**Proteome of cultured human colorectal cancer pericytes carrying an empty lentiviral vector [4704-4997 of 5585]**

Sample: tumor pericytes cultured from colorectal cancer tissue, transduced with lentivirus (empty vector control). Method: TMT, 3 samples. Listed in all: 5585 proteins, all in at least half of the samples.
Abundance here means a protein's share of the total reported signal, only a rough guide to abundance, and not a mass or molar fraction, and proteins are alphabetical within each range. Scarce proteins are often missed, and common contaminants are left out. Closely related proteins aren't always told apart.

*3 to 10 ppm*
gene	description
ABCB8	Mitochondrial potassium channel ATP-binding subunit
ACOX3	Peroxisomal acyl-coenzyme A oxidase 3
ACTN3	Alpha-actinin-3
ACYP2	Acylphosphatase-2
AGO1	Protein argonaute-1
AGRN	Agrin
AKAP11	A-kinase anchor protein 11
AKAP9	A-kinase anchor protein 9
ALDH1A2	Retinal dehydrogenase 2
ALDH1L1	Cytosolic 10-formyltetrahydrofolate dehydrogenase
ALG9	Alpha-1,2-mannosyltransferase ALG9
ALKBH4	Alpha-ketoglutarate-dependent dioxygenase alkB homolog 4
AMD1	S-adenosylmethionine decarboxylase proenzyme
AMY1B	Alpha-amylase 1B
ANXA3	Annexin A3
AP1S2	AP-1 complex subunit sigma-2
AP3M2	AP-3 complex subunit mu-2
APOBEC3C	DNA dC->dU-editing enzyme APOBEC-3C
ARAP1	Arf-GAP with Rho-GAP domain, ANK repeat and PH domain-containing protein 1
ARHGEF28	Rho guanine nucleotide exchange factor 28
ARID1B	AT-rich interactive domain-containing protein 1B
ARID2	AT-rich interactive domain-containing protein 2
ARK2N	Protein ARK2N
ARSB	Arylsulfatase B
ASDURF	ASNSD1 upstream open reading frame protein
ASF1B	Histone chaperone ASF1B
ASPM	Abnormal spindle-like microcephaly-associated protein
ATF7	Cyclic AMP-dependent transcription factor ATF-7
ATXN3	Ataxin-3
AVEN	Cell death regulator Aven
BPTF	Nucleosome-remodeling factor subunit BPTF
BRD1	Bromodomain-containing protein 1
BSDC1	BSD domain-containing protein 1
C11orf54	Ester hydrolase C11orf54
C1orf198	Uncharacterized protein C1orf198
C1R	Complement C1r subcomponent
CABIN1	Calcineurin-binding protein cabin-1
CAMK2B	Calcium/calmodulin-dependent protein kinase type II subunit beta
CASP2	Caspase-2
CAV2	Caveolin-2
CBLL1	E3 ubiquitin-protein ligase Hakai
CCDC127	Coiled-coil domain-containing protein 127
CCDC18	Coiled-coil domain-containing protein 18
CCDC43	Coiled-coil domain-containing protein 43
CCNB2	G2/mitotic-specific cyclin-B2
CD276	CD276 antigen
CD68	Macrosialin
CDC25B	M-phase inducer phosphatase 2
CDC42SE1	CDC42 small effector protein 1
CDCA7L	Cell division cycle-associated 7-like protein
CDK13	Cyclin-dependent kinase 13
CDKN2AIPNL	CDKN2AIP N-terminal-like protein
CEP131	Centrosomal protein of 131 kDa
CHCHD2	Coiled-coil-helix-coiled-coil-helix domain-containing protein 2
CHEK2	Serine/threonine-protein kinase Chk2
CHMP2B	Charged multivesicular body protein 2b
CKMT1A	Creatine kinase U-type, mitochondrial
CLU	Clusterin
COG3	Conserved oligomeric Golgi complex subunit 3
COQ8B	Atypical kinase COQ8B, mitochondrial
CRELD2	Protein disulfide isomerase CRELD2
CTHRC1	Collagen triple helix repeat-containing protein 1
CTSK	Cathepsin K
CYGB	Cytoglobin
DENND2B	DENN domain-containing protein 2B
DHX34	Probable ATP-dependent RNA helicase DHX34
DNAJC25	DnaJ homolog subfamily C member 25
DNLZ	DNL-type zinc finger protein
DPH2	2-(3-amino-3-carboxypropyl)histidine synthase subunit 2
ECM1	Extracellular matrix protein 1
ECT2	Protein ECT2
EEF1AKMT4	EEF1A lysine methyltransferase 4
ELP6	Elongator complex protein 6
EPDR1	Mammalian ependymin-related protein 1
F10	Coagulation factor X
FAM107B	Protein FAM107B
FAM210A	Protein FAM210A
FAM234A	Protein FAM234A
FANCD2	Fanconi anemia group D2 protein
FAS	Tumor necrosis factor receptor superfamily member 6
FBH1	F-box DNA helicase 1
FBXO21	F-box only protein 21
FKBP14	Peptidyl-prolyl cis-trans isomerase FKBP14
FLYWCH2	FLYWCH family member 2
FMNL2	Formin-like protein 2
FNTB	Protein farnesyltransferase subunit beta
GALK2	N-acetylgalactosamine kinase
GALNS	N-acetylgalactosamine-6-sulfatase
GAMT	Guanidinoacetate N-methyltransferase
GCC1	GRIP and coiled-coil domain-containing protein 1
GDAP2	Ganglioside-induced differentiation-associated protein 2
GINS4	DNA replication complex GINS protein SLD5
GNG2	Guanine nucleotide-binding protein G(I)/G(S)/G(O) subunit gamma-2
GOLPH3L	Golgi phosphoprotein 3-like
GPR180	Integral membrane protein GPR180
GPS2	G protein pathway suppressor 2
GRIPAP1	GRIP1-associated protein 1
GSTZ1	Maleylacetoacetate isomerase
GTSE1	G2 and S phase-expressed protein 1
GUF1	Translation factor GUF1, mitochondrial
GUK1	Guanylate kinase
HAUS5	HAUS augmin-like complex subunit 5
HAUS7	HAUS augmin-like complex subunit 7
HDAC7	Histone deacetylase 7
HDAC8	Histone deacetylase 8
HERC2	E3 ubiquitin-protein ligase HERC2
HIF1AN	Hypoxia-inducible factor 1-alpha inhibitor
HIRIP3	HIRA-interacting protein 3
HPS3	BLOC-2 complex member HPS3
HSCB	Iron-sulfur cluster co-chaperone protein HscB
HSDL1	Inactive hydroxysteroid dehydrogenase-like protein 1
HTT	Huntingtin
ITGB3	Integrin beta-3
IVNS1ABP	Influenza virus NS1A-binding protein
KANK1	KN motif and ankyrin repeat domain-containing protein 1
KHDC4	KH homology domain-containing protein 4
KIAA1191	Putative monooxygenase p33MONOX
LCMT1	Leucine carboxyl methyltransferase 1
LIMS3	LIM and senescent cell antigen-like-containing domain protein 3
LLGL1	Lethal(2) giant larvae protein homolog 1
LLPH	Protein LLP homolog
LPAR1	Lysophosphatidic acid receptor 1
LPXN	Leupaxin
LRCH2	Leucine-rich repeat and calponin homology domain-containing protein 2
LRRC57	Leucine-rich repeat-containing protein 57
LRSAM1	E3 ubiquitin-protein ligase LRSAM1
MAB21L2	Protein mab-21-like 2
MAP3K7	Mitogen-activated protein kinase kinase kinase 7
MASTL	Serine/threonine-protein kinase greatwall
MAU2	MAU2 chromatid cohesion factor homolog
MBD2	Methyl-CpG-binding domain protein 2
MCL1	Induced myeloid leukemia cell differentiation protein Mcl-1
MCM3AP	Germinal-center associated nuclear protein
MCRIP1	Mapk-regulated corepressor-interacting protein 1
MED11	Mediator of RNA polymerase II transcription subunit 11
METTL14	N(6)-adenosine-methyltransferase non-catalytic subunit METTL14
METTL26	Methyltransferase-like 26
MFSD1	Lysosomal dipeptide transporter MFSD1
MFSD5	Molybdate-anion transporter
MICALL1	MICAL-like protein 1
MIEN1	Migration and invasion enhancer 1
MIOS	GATOR2 complex protein MIOS
MMAA	Methylmalonic aciduria type A protein, mitochondrial
MORC2	ATPase MORC2
MRM1	rRNA methyltransferase 1, mitochondrial
MRM2	rRNA methyltransferase 2, mitochondrial
MRPL33	Large ribosomal subunit protein bL33m
MRPL55	Large ribosomal subunit protein mL55
MSI2	RNA-binding protein Musashi homolog 2
MTARC2	Mitochondrial amidoxime reducing component 2
MTFR1	Mitochondrial fission regulator 1
MTHFS	5-formyltetrahydrofolate cyclo-ligase
MTRES1	Mitochondrial transcription rescue factor 1
MTRR	Methionine synthase reductase
MYCBP2	E3 ubiquitin-protein ligase MYCBP2
MYL6B	Myosin light chain 6B
NAB2	NGFI-A-binding protein 2
NAGLU	Alpha-N-acetylglucosaminidase
NDFIP2	NEDD4 family-interacting protein 2
NDUFB6	NADH dehydrogenase [ubiquinone] 1 beta subcomplex subunit 6
NF2	Merlin
NOMO1	BOS complex subunit NOMO1
NOP10	H/ACA ribonucleoprotein complex subunit 3
NRF1	Nuclear respiratory factor 1
NUDT11	Diphosphoinositol polyphosphate phosphohydrolase 3-beta
NUDT16	U8 snoRNA-decapping enzyme
NXT1	NTF2-related export protein 1
ORC1	Origin recognition complex subunit 1
OSMR	Oncostatin-M-specific receptor subunit beta
P2RX4	P2X purinoceptor 4
P3H2	Prolyl 3-hydroxylase 2
PCOLCE	Procollagen C-endopeptidase enhancer 1
PDCD2	Programmed cell death protein 2
PDCL	Phosducin-like protein
PDE4DIP	Myomegalin
PDE5A	cGMP-specific 3',5'-cyclic phosphodiesterase
PDPK1	3-phosphoinositide-dependent protein kinase 1
PHACTR4	Phosphatase and actin regulator 4
PHKG2	Phosphorylase b kinase gamma catalytic chain, liver/testis isoform
PIAS1	E3 SUMO-protein ligase PIAS1
PKP4	Plakophilin-4
PLXNA1	Plexin-A1
PMS2	Mismatch repair endonuclease PMS2
POGK	Pogo transposable element with KRAB domain
POLE	DNA polymerase epsilon catalytic subunit A
POLR3G	DNA-directed RNA polymerase III subunit RPC7
POLR3H	DNA-directed RNA polymerase III subunit RPC8
POP5	Ribonuclease P/MRP protein subunit POP5
PPP1R11	E3 ubiquitin-protein ligase PPP1R11
PRKD1	Serine/threonine-protein kinase D1
PRXL2A	Peroxiredoxin-like 2A
PTGR2	Prostaglandin reductase 2
QPRT	Nicotinate-nucleotide pyrophosphorylase [carboxylating]
RAB22A	Ras-related protein Rab-22A
RAB27B	Ras-related protein Rab-27B
RABEP2	Rab GTPase-binding effector protein 2
RAD1	Cell cycle checkpoint protein RAD1
RALGPS2	Ras-specific guanine nucleotide-releasing factor RalGPS2
RAPH1	Ras-associated and pleckstrin homology domains-containing protein 1
RBM15B	Putative RNA-binding protein 15B
RCCD1	RCC1 domain-containing protein 1
REEP4	Receptor expression-enhancing protein 4
RFX5	DNA-binding protein RFX5
RHOB	Rho-related GTP-binding protein RhoB
RIOK3	Serine/threonine-protein kinase RIO3
RMND5A	E3 ubiquitin-protein transferase RMND5A
RNF121	E3 ubiquitin ligase RNF121
RNF138	E3 ubiquitin-protein ligase RNF138
RNF31	E3 ubiquitin-protein ligase RNF31
RPTOR	Regulatory-associated protein of mTOR
RRM2B	Ribonucleoside-diphosphate reductase subunit M2 B
RUSF1	RUS family member 1
SAMD1	Sterile alpha motif domain-containing protein 1
SASS6	Spindle assembly abnormal protein 6 homolog
SCLY	Selenocysteine lyase
SELENOS	Selenoprotein S
SENP1	Sentrin-specific protease 1
SH3BP1	SH3 domain-binding protein 1
SIRT1	NAD-dependent protein deacetylase sirtuin-1
SLC15A3	Solute carrier family 15 member 3
SLC2A3	Solute carrier family 2, facilitated glucose transporter member 3
SLC35A2	UDP-galactose translocator
SLC52A2	Solute carrier family 52, riboflavin transporter, member 2
SLC6A6	Sodium- and chloride-dependent taurine transporter
SLC9A6	Sodium/hydrogen exchanger 6
SLMAP	Sarcolemmal membrane-associated protein
SP110	Sp110 nuclear body protein
SP3	Transcription factor Sp3
SPG7	Mitochondrial inner membrane m-AAA protease component paraplegin
SPHK2	Sphingosine kinase 2
SPON2	Spondin-2
SRCAP	Helicase SRCAP
STARD7	StAR-related lipid transfer protein 7, mitochondrial
STEEP1	STING ER exit protein
STK11IP	Serine/threonine-protein kinase 11-interacting protein
STXBP6	Syntaxin-binding protein 6
SURF1	Surfeit locus protein 1
SYNC	Syncoilin
TAF7	Transcription initiation factor TFIID subunit 7
TAF9B	Transcription initiation factor TFIID subunit 9B
TARBP2	RISC-loading complex subunit TARBP2
TBC1D10B	TBC1 domain family member 10B
TBC1D13	TBC1 domain family member 13
TBC1D17	TBC1 domain family member 17
TBCC	Tubulin-specific chaperone C
TBCEL	Tubulin-specific chaperone cofactor E-like protein
TBL1Y	F-box-like/WD repeat-containing protein TBL1Y
TBP	TATA-box-binding protein
TCF3	Transcription factor E2-alpha
TFAP4	Transcription factor AP-4
TFPI2	Tissue factor pathway inhibitor 2
THEMIS2	Protein THEMIS2
TMED8	Protein TMED8
TMEM131	Transmembrane protein 131
TMEM181	Transmembrane protein 181
TMEM223	Transmembrane protein 223
TMEM41B	Transmembrane protein 41B
TMEM51	Transmembrane protein 51
TMEM9	Proton-transporting V-type ATPase complex assembly regulator TMEM9
TMEM9B	Transmembrane protein 9B
TNRC6A	Trinucleotide repeat-containing gene 6A protein
TRADD	Tumor necrosis factor receptor type 1-associated DEATH domain protein
TRMU	Mitochondrial tRNA-specific 2-thiouridylase 1
TSEN2	tRNA-splicing endonuclease subunit Sen2
UBB	Polyubiquitin-B
UBE2E3	Ubiquitin-conjugating enzyme E2 E3
UBE2G1	Ubiquitin-conjugating enzyme E2 G1
UPF3B	Regulator of nonsense transcripts 3B
UXT	Protein UXT
VAMP5	Vesicle-associated membrane protein 5
VAV2	Guanine nucleotide exchange factor VAV2
VPS13A	Intermembrane lipid transfer protein VPS13A
VPS36	Vacuolar protein-sorting-associated protein 36
VPS37A	Vacuolar protein sorting-associated protein 37A
VPS39	Vam6/Vps39-like protein
VWA8	von Willebrand factor A domain-containing protein 8
WDCP	WD repeat and coiled-coil-containing protein
WDR48	WD repeat-containing protein 48
WDR76	WD repeat-containing protein 76
WIPI2	WD repeat domain phosphoinositide-interacting protein 2
WWTR1	WW domain-containing transcription regulator protein 1
XPC	DNA repair protein complementing XP-C cells
ZBTB21	Zinc finger and BTB domain-containing protein 21
ZBTB7A	Zinc finger and BTB domain-containing protein 7A
ZBTB8OS	Protein archease
ZC2HC1A	Zinc finger C2HC domain-containing protein 1A
ZFAND6	AN1-type zinc finger protein 6
ZFC3H1	Zinc finger C3H1 domain-containing protein
ZNF24	Zinc finger protein 24
ZNF286A	Zinc finger protein 286A
ZNF286B	Putative zinc finger protein 286B
ZNF346	Zinc finger protein 346
ZNF451	E3 SUMO-protein ligase ZNF451
ZNF804B	Zinc finger protein 804B